**Rnf130, E3 ubiquitin-protein ligase RNF130 in Mus musculus**

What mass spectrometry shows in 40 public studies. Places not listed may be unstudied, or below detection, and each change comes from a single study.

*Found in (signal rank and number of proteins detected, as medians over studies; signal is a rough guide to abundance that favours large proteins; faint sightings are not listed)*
- hematopoietic progenitor cells | rank 1900 of 6600 (1 study)
- T cells | rank 1100 of 1600 (1 study)
- mast cells | rank 2400 of 6600 (1 study)
- Hoxb8 progenitor cells | rank 2400 of 4800 (1 study)
- cortical GFP-negative cells | rank 2400 of 4700 (1 study)
- Hepa 1-6 cells | rank 3400 of 7800 (1 study)
- Th17 cells | rank 2200 of 3100 (1 study)
- Hoxb8-derived neutrophils | rank 2400 of 3900 (1 study)
- microglia | rank 3800 of 8500 (2 studies, 3500 to 4100)
- Ba/F3 cells | rank 3100 of 5300 (2 studies, 2900 to 3200)
- pancreatic islets | rank 4100 of 8500 (2 studies, 3800 to 4400)
- liver sinusoidal endothelial cells | rank 3800 of 6500 (1 study)
- bone marrow-derived macrophages | rank 3800 of 6200 (2 studies, 3600 to 3900)
- cytotoxic T cells | rank 4200 of 6600 (1 study)
- lymph node T cells | rank 4400 of 7000 (1 study)
- spinal cord macrophages | rank 4900 of 8400 (1 study)
- hippocampus | rank 4600 of 6800 (1 study)
- cortex | rank 4600 of 6700 (1 study)
- cortical neurons | rank 5100 of 7700 (2 studies, 4600 to 5500)
- pancreatic cancer cells | rank 4900 of 7100 (1 study)
- anterior presomitic mesoderm | rank 5100 of 7500 (1 study)
- MIN6 cells | rank 5700 of 8300 (1 study)
- primary neurons | rank 6100 of 9200 (1 study)
- brain | rank 6200 of 9400 (1 study)

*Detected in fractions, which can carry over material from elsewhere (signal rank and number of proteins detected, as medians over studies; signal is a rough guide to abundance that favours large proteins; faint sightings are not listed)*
- B16-F1 cells, extracellular vesicles | rank 190 of 1500 (1 study)
- B16-F1R2 cells, extracellular vesicles | rank 200 of 1500 (1 study)
- B16-F10 cells, extracellular vesicles | rank 360 of 1400 (2 studies)
- cerebral cortex, synaptosomes | rank 1400 of 8100 (1 study)
- hippocampus, synaptosomes | rank 1700 of 8100 (1 study)

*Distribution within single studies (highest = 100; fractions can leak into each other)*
- fractions of 4T1 cells: small extracellular vesicles 100, motile vesicles 29, blebbisomes 21, 2800 g pellet 16, down to large extracellular vesicles 8

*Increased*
- TLR9 ligand added vs none, in wild-type B cells stimulated with anti-IgM and anti-CD40 [splenic CD23+ B cells from mice, purified and stimulated in vitro]: 1.4x (n=4)
- TLR9 ligand added vs none, in Rock1 knockout B cells stimulated with anti-IgM and anti-CD40 [splenic CD23+ B cells from mice, purified and stimulated in vitro]: 1.4x (n=4)
- Compound 27 Elovl1 inhibitor (7 days) vs vehicle [membrane fraction of bone marrow cells from INR leukemic mice co-cultured with bone marrow endothelial cells]: 1.6x (n=3)
- CD3/CD28 activation for 24 h vs non-stimulated, empty vector [primary CD4+ T cells from mice transduced with an empty vector]: quantified only in Control 24 h (n=4)
- CD3/CD28 activation for 48 h vs non-stimulated, empty vector [primary CD4+ T cells from mice transduced with an empty vector]: quantified only in Control 48 h (n=4)
- IgE and IL-4 vs untreated [cultured primary mouse mast cells]: 2x (n=4)
- IL-4 and IL-33 vs untreated [cultured primary mouse mast cells]: 1.7x (n=4)
- IgE, IL-4 and IL-33 vs untreated [cultured primary mouse mast cells]: 1.5x (n=4)
- bafilomycin A1 vs mock [MutuDC dendritic cell line from mouse]: 43x (n=3)
- postnatal day 15 vs day 10 [oocytes isolated from mouse ovaries]: 3x (n=6)
- zygotene vs leptotene spermatocytes [sorted male germ cells from mouse testis]: quantified only in Zygotene (n=3)

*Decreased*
- LPS (24 h) vs untreated, in Kdm5b knockout cells [immortalized adult-derived mouse microglial (IMG) cells]: 1.7x (n=3)
- Neisseria OMVs (50 µg/mL, 24 h) vs PBS [mouse macrophages in culture]: 2.6x (n=3)

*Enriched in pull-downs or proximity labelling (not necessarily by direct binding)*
- LysoTag lysosome IP vs mock IP, wild-type VPS35 [anti-HA pull-downs from immortalized mouse embryonic fibroblasts]: 21x (n=6)

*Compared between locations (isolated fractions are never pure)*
- MoVes vs small EVs [extracellular vesicles from mouse 4T1 breast cancer cells]: 3x lower (n=3)

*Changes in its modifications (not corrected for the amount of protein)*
- T372 phosphorylation (Q8VEM1): pilocarpine-induced status epilepticus vs mock treatment, both 24 h after, diazepam given to both [hippocampus of adult male C57BL/6N mice]: 1.4x higher (n=4)